Title: VIT_12s0057g01200 Acetyl-CoA acetyltransferase, cytosolic 1, Vitis vinifera [F6HHQ7]

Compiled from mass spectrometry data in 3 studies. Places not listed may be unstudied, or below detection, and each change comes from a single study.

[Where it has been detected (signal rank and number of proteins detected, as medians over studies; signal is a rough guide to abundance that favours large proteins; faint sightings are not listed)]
berry skin (Vitis vinifera with Vitis labrusca) | rank 25 of 820 (1 study)
berry skin | rank 31 of 1000 (1 study)
berry skin (Vitis vinifera with Vitis berlandieri with Vitis riparia) | rank 40 of 1000 (1 study)
berry mesocarp | rank 110 of 1400 (1 study)
leaf petiole (Vitis vinifera with Grapevine red blotch virus) | rank 300 of 4000 (1 study)
leaf petiole | rank 410 of 3900 (1 study)
young leaf (Vitis vinifera with Grapevine red blotch virus) | rank 340 of 2400 (1 study)
young leaf | rank 420 of 2400 (1 study)
leaf | rank 490 of 2900 (1 study)
leaf (Vitis vinifera with Grapevine red blotch virus) | rank 500 of 3000 (1 study)

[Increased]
post-veraison vs pre-veraison [berry mesocarp of Niagara Rosada grapevine]: 1.6x (n=3)